CCDC117 (Coiled-coil domain-containing protein 117) in Homo sapiens [Q8IWD4]

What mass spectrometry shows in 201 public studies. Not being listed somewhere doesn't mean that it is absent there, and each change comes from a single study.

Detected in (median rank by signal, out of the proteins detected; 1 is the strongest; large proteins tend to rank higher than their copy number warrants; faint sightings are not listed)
head and neck squamous cell carcinoma tumor	#2200 of 9200 (1 study)
NCI-H929 cells	#3200 of 8500 (1 study)
22Rv1 cells	#2700 of 6000 (3 studies, 2100 to 3900)
mammary xenograft tumor (Homo sapiens with Mus musculus)	#3100 of 8100 (1 study)
OCI-AML3 cells	#2300 of 4300 (1 study)
Kasumi-1 cells	#2400 of 4300 (2 studies, 2300 to 2400)
AsPC-1 cells	#2900 of 6700 (1 study)
lymphoma cell lines	#3500 of 9100 (1 study)
cancer cell lines	#3200 of 7300 (1 study)
A2780 cells	#3300 of 7600 (2 studies, 3100 to 3400)
Merkel cell carcinoma xenograft tumor (Homo sapiens with Mus musculus)	#3900 of 11000 (1 study)
testis	#2900 of 5700 (1 study)
Ramos cells	#3200 of 6800 (1 study)
OCI-Ly1 cells	#3400 of 7900 (1 study)
hESC-derived organoids	#3300 of 7200 (1 study)
HEK293T cells	#3300 of 7100 (18 studies, middle half 2700 to 3800)
VCaP cells	#3100 of 6300 (2 studies, 2400 to 3900)
iPSC-derived cardiomyocytes	#3700 of 8600 (2 studies, 1300 to 6100)
MOLT-4 cells	#2900 of 5000 (1 study)
HEK293A cells	#2700 of 4400 (1 study)
LNCaP cells	#3800 of 8800 (1 study)
LP-1 cells	#3800 of 8100 (1 study)
mammary epithelial and breast cancer cell lines	#2800 of 4300 (1 study)
RC-K8 cells	#3700 of 7800 (1 study)
MCF7 cells	#3700 of 7500 (8 studies, middle half 3600 to 4100)
iPSC-derived midbrain progenitor cells	#3500 of 6700 (1 study)
Jurkat cells	#3600 of 6800 (11 studies, middle half 3100 to 4400)
HL-60 cells	#3000 of 4600 (2 studies, 2600 to 3500)
DAOY cells	#3800 of 7000 (1 study)
mobilized peripheral blood CD34+ cells	#4200 of 8300 (1 study)
MIA PaCa-2 cells	#3600 of 6100 (5 studies, 2900 to 5800)
RS4;11 cells	#3600 of 5800 (1 study)
pluripotent stem cells	#3500 of 5600 (1 study)
trophectoderm-like cells	#4400 of 8600 (1 study)
HEK293 cells	#4000 of 7100 (26 studies, middle half 3100 to 4500)
leukemic stem/progenitor cells	#4200 of 7800 (1 study)
K562 cells	#4000 of 7000 (8 studies, middle half 2800 to 4400)
OPM-2 cells	#4300 of 8100 (1 study)
293T cells (Homo sapiens with Severe acute respiratory syndrome coronavirus 2)	#4200 of 7600 (1 study)
neural progenitor cells	#4200 of 7500 (2 studies, 3200 to 5300)
BT-474 cells	#4400 of 8000 (2 studies, 4000 to 4700)
293T cells	#4300 of 7600 (1 study)
mesenchymal stem cells	#4100 of 6800 (1 study)
embryoid bodies	#4300 of 7200 (1 study)
NCI-H1568 cells	#4200 of 7200 (1 study)
U1 cells (Homo sapiens with Human immunodeficiency virus 1)	#4000 of 6400 (1 study)
U937 cells	#4200 of 6800 (2 studies, 3600 to 4700)
SEM cells	#4600 of 8100 (1 study)
HT-29 cells	#4600 of 8300 (2 studies, 4300 to 5000)
bone marrow plasma cells	#3900 of 5900 (1 study)
AML cells	#4200 of 6600 (1 study)
melanoma cells	#4400 of 7400 (1 study)
MOLM-13 cells	#4200 of 6600 (2 studies, 2600 to 5900)
MV4-11 cells	#4500 of 7400 (3 studies, 2400 to 5900)
Huh7 cells (Homo sapiens with Severe acute respiratory syndrome coronavirus 2)	#4500 of 7600 (1 study)
JJN-3 cells	#4800 of 8400 (1 study)
Huh7 cells (Homo sapiens with SARS coronavirus)	#4200 of 6500 (1 study)
telencephalic organoids	#4000 of 5900 (1 study)
TEX cells	#4300 of 6800 (1 study)
LNCaP AI cells	#4400 of 6700 (1 study)
MM.1S cells	#4400 of 7000 (3 studies, 3500 to 5700)
prostate cancer cells	#5200 of 9600 (1 study)
induced pluripotent stem cells	#4700 of 7800 (7 studies, 4000 to 4900)
Flp-In 293 cells	#4700 of 7700 (1 study)
Huh7 cells	#4700 of 7900 (6 studies, 4400 to 6100)
T-REx-293 cells	#5100 of 8900 (1 study)
HMC3 cells	#4800 of 8200 (1 study)
GP2d cells	#4200 of 6200 (1 study)
KBM-7 cells	#4700 of 7500 (1 study)
A549 cells	#5200 of 9300 (3 studies, 5100 to 5700)
fibroblasts (Homo sapiens with human cytomegalovirus)	#4400 of 6600 (1 study)
PC-3 cells	#4600 of 7000 (2 studies, 4200 to 4900)
NALM-6 cells	#4900 of 8100 (1 study)
LM2 cells	#4700 of 7400 (1 study)
HCT116 cells	#5000 of 8300 (7 studies, 2400 to 6200)
OVCAR-8 cells	#4500 of 6600 (1 study)
colon organoids	#4700 of 6800 (1 study)
H460 cells	#4600 of 6500 (1 study)
Caco-2 cells	#4700 of 7100 (2 studies, 4700 to 4800)
HEK293 Flp-In cells	#5200 of 8400 (1 study)
U2OS cells	#4900 of 7600 (5 studies, 4000 to 5800)
T-ALL cells	#4900 of 7500 (1 study)
A549 cells (Homo sapiens with Influenza A virus)	#5300 of 8800 (2 studies, 4700 to 5900)
MCF7 and T47D cells	#4900 of 7400 (1 study)
Caco-2 cells (Homo sapiens with Severe acute respiratory syndrome coronavirus 2)	#4900 of 7400 (1 study)
Calu-3 cells	#5000 of 7400 (1 study)
HepG2 cells	#5200 of 8000 (6 studies, 3800 to 5700)
HT-1080 cells	#5500 of 8900 (1 study)
PANC-1 cells	#5400 of 8600 (1 study)
SW620 cells	#5000 of 7300 (2 studies, 4700 to 5400)
Calu-3 cells (Homo sapiens with Severe acute respiratory syndrome coronavirus 2)	#5100 of 7400 (1 study)
D283 Med cells	#6000 of 9600 (1 study)
embryonic stem cells	#5800 of 8900 (3 studies, 4200 to 5800)
medulloblastoma	#5600 of 8200 (1 study)
medulloblastoma tumor	#5700 of 8300 (1 study)
HAP1 cells	#5700 of 8300 (2 studies, 4800 to 6600)
SW480 cells	#5800 of 8500 (1 study)
NCI-H660 cells	#6400 of 9500 (1 study)
kidney tubular epithelial cells	#6400 of 9200 (1 study)
SK-MEL-28 cells	#7300 of 11000 (1 study)
1321N1 cells	#7300 of 11000 (1 study)
LS180 cells	#7500 of 11000 (1 study)

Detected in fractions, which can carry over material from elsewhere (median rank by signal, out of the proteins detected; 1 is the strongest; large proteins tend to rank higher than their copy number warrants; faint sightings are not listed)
naive pluripotent stem cells, chromatin	#1600 of 5600 (1 study)

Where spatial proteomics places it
cytosol	U2OS cells, Flp-In 293 cells, HEK293 cells
nucleus	NCI-H1568 cells, NCI-H1975 cells, NCI-H2009 cells, NCI-H727 cells
nucleosol	HCC827 cells, MCF7 cells, NCI-H322 cells

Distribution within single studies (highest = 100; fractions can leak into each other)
haematopoietic and lymphoid cancer cell lines 100, prostate cancer cell lines 64, endometrium cancer cell lines 63, bone cancer cell lines 59, down to thyroid cancer cells 23
MCF7 cells 100, HCC1569 cells 83, HCC1954 cells 66, BT-549 cells 62, down to HCC1187 cells 54
MCF7 cells 100, T47D cells 93, CAL-51 cells 81, HCC1419 cells 64, down to HCC38 cells 34
induced pluripotent stem cells 100, HT-29 cells 49, RKO cells 26
HEK293T cells 100, Jurkat cells 93, SK-N-AS cells 27, CAL-33 cells 24
AsPC-1 cells 100, MIA PaCa-2 cells 38, SW1990 cells 8, PANC-1 cells 6, down to HPAC cells 1
fractions of neural stem cells: cytosol 100, whole 98, nucleus 43

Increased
gemcitabine (20 nM, 24 h) vs untreated — human A375 melanoma cells — 1.6x (n=3)
EBV infection (4 days) vs uninfected — primary B cells isolated from human peripheral blood and cultured — 1.3x (n=3)
EBV infection (7 days) vs uninfected — primary B cells isolated from human peripheral blood and cultured — 1.3x (n=3)
embryoid bodies vs iPSCs — embryoid bodies differentiated from human hi12 iPSCs vs human hi12 induced pluripotent stem cells — 1.4x (n=3)
Sendai virus (8 h) vs uninfected — human fibroblast cells — 1.5x (n=2)
chronic heat stress 39 °C for 4 days vs 37 °C, Hsp90α knockout — human HEK293T cells — 1.8x (n=3)
chronic heat stress 39 °C for 1 day vs 37 °C, Hsp90β knockout — human HEK293T cells — 2x (n=3)
chronic heat stress 39 °C for 4 days vs 37 °C, Hsp90β knockout — human HEK293T cells — 2.7x (n=3)
AIFM1 knockout vs wild type — AIFM1 complex size-exclusion fractions (100-200 kDa) of lysates from human HEK293T cells — quantified only in AIFM1 KO (n=4)
MG132 (from 2 h after infection) vs no MG132, in vaccinia virus infection at 12 h — human HFFF-TERT fibroblasts — 1.5x (n=3)
DMAG-17 (3 days) vs untreated — proliferative early-passage human IMR90 lung fibroblasts — 2.3x (n=3)
day 1 vs day 0 of neuronal differentiation — H9 human embryonic stem cells differentiating into induced neurons by NGN2 induction — 1.8x (n=2)
day 2 vs day 0 of neuronal differentiation — H9 human embryonic stem cells differentiating into induced neurons by NGN2 induction — 1.9x (n=2)
day 4 vs day 0 of neuronal differentiation — H9 human embryonic stem cells differentiating into induced neurons by NGN2 induction — 2.1x (n=2)
day 6 vs day 0 of neuronal differentiation — H9 human embryonic stem cells differentiating into induced neurons by NGN2 induction — 2.4x (n=2)
day 12 vs day 0 of neuronal differentiation — H9 human embryonic stem cells differentiating into induced neurons by NGN2 induction — 1.4x (n=2)
iPSC 201B7 vs parental dermal fibroblasts — human induced pluripotent stem cells 201B7 vs human dermal fibroblasts HDF1388 in culture — 1.5x (n=3)
temozolomide for 6 days vs untreated — human U251 glioblastoma cells under continuous temozolomide treatment — 1.6x (n=5)

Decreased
bleomycin (60 ug/mL, 72 h) vs DMSO control — human A549 lung adenocarcinoma cells — 1.6x (n=5)
cortical organoids (IDMA medium) vs undifferentiated iPSCs — 10-week cortical organoids differentiated from human induced pluripotent stem cells vs human induced pluripotent stem cells (UCLiOO017-A-1 line) — quantified only in iPSC (n=3)
ATP5F1B knockout vs wild type — human HEK293 cells — 1.6x (n=3)
venetoclax-azacitidine resistant subline vs parental — human HL-60 acute myeloid leukemia cells — 2.1x (n=4)
MERS-CoV infection (24 h) vs mock — human Huh7 hepatoma cells — 1.6x (n=3)
Inflachromene (5 days) vs untreated — proliferative early-passage human IMR90 lung fibroblasts — 1.8x (n=3)
day 10 vs day 0 of neuronal differentiation — H9 human embryonic stem cells differentiating into induced neurons by NGN2 induction — 2.2x (n=2)
day 7 of neuronal induction vs undifferentiated iPSCs — human iPSC-derived cells carrying doxycycline-inducible NGN2, cultured feeder-free — 3x (n=3)
day 14 of neuronal induction vs undifferentiated iPSCs — human iPSC-derived cells carrying doxycycline-inducible NGN2, cultured feeder-free — 3.5x (n=3)
day 60 vs day 5 of maturation, wild type — human iPSC-derived cardiomyocytes — quantified only in WT day 5 (n=3)
day 60 vs day 5 of maturation, cTnC D65A mutant — human iPSC-derived cardiomyocytes — 3.8x (n=3)
iPSC-derived endothelial cells (day 21) vs undifferentiated iPSCs — human iPSC-derived endothelial cells vs human induced pluripotent stem cells — 4.2x (n=3)
chronic BRAF-inhibitor resistant vs parental, both DMSO-treated — human K029A melanoma cells — 1.6x (n=3)
compound T (48 h) vs DMSO — human LNCaP cells — 1.7x (n=3)
palbociclib (7 days) vs DMSO, in serum-containing medium — human MDA-MB-231 breast cancer cells — 1.5x (n=2)
palbociclib (7 days) vs DMSO, serum-free medium for the last 24 h — human MDA-MB-231 breast cancer cells — 1.5x (n=3)
100 nM crenolanib vs DMSO control — human MOLM-14 acute myeloid leukemia cells — 1.3x (n=3)
crenolanib plus HPI-1 combination vs DMSO control — human MOLM-14 acute myeloid leukemia cells — 1.6x (n=3)
compound T (48 h) vs DMSO — human NCI-H660 cells — 1.5x (n=3)
ZNF217 knockout vs wild type — human RC-K8 lymphoma cell clones — 1.5x (n=4)
differentiation for 10 days vs undifferentiated, wild type — human SH-SY5Y neuroblastoma cells — 1.5x (n=3)
day 60 vs day 40 — intact dorsal forebrain-enriched telencephalic organoids grown from human H9 embryonic stem cells — 1.4x (n=3)
DON vs untreated — human U1 promonocytic cells latently infected with HIV-1 — 1.4x (n=3)
DON plus prostratin vs untreated — human U1 promonocytic cells latently infected with HIV-1 — 1.3x (n=3)
DON vs untreated — human U937 promonocytic cells — 1.6x (n=3)
DON plus prostratin vs untreated — human U937 promonocytic cells — 1.8x (n=3)
etoposide-resistant WERI-ETOR vs parental WERI-RB1 — human WERI-RB1 retinoblastoma cells — 2.2x (n=5)

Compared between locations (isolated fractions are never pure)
microsomes vs cell lysate — human HEK293T cells expressing cleavable epitope-tagged SEC61b — 1.6x lower (n=3)
HT-29 cells vs iPSCs — Homo sapiens — 2x lower (n=3)
HUVECs vs iPSCs — Homo sapiens — quantified only in iPSC (n=3)
nucleus vs whole cell input — human neural stem cells — 2.2x lower (n=4)
nucleus vs cytosol — human neural stem cells — 2.3x lower (n=4)
PC3 vs 22RV1 cells, both vehicle controls in full medium — Homo sapiens — 3.4x lower (n=2)
RKO cells vs iPSCs — Homo sapiens — 3.7x lower (n=3)

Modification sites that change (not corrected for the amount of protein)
K68 acetylation (Q8IWD4): MS-275 (3 µM, 24 h) vs untreated — human HAP1 cells — 1.5x higher (n=3)
S53 phosphorylation (Q8IWD4): 10% serum (10 min) vs untreated — human cardiac myocytes (HCM) in culture — 3.7x higher (n=4)
S53 phosphorylation (Q8IWD4): MRTX1257 (24 h) vs DMSO — human NCI-H358 lung cancer cells — 1.5x lower (n=4)
S53 phosphorylation (Q8IWD4): MRTX1257 (24 h) vs DMSO — human MIA PaCa-2 pancreatic cancer cells — 1.9x lower (n=4)
S53 phosphorylation (Q8IWD4): vvDD-IL2 vaccinia virus infection vs mock — human PANC-1 pancreatic carcinoma cells — 1.6x lower (n=4)
S53 phosphorylation (Q8IWD4): DYRK1A(WT)-SFB overexpression vs parental — human RPE-1 retinal pigment epithelial cells — 1.6x lower (n=4)
S53 phosphorylation (Q8IWD4): kinase-dead DYRK1A(K188R)-SFB vs wild-type DYRK1A-SFB overexpression — human RPE-1 retinal pigment epithelial cells — 1.6x higher (n=4)
S53 phosphorylation (Q8IWD4): 8 days vs 0 min of differentiation — human pluripotent stem cells differentiating into cerebral organoids — 1.4x lower (n=4)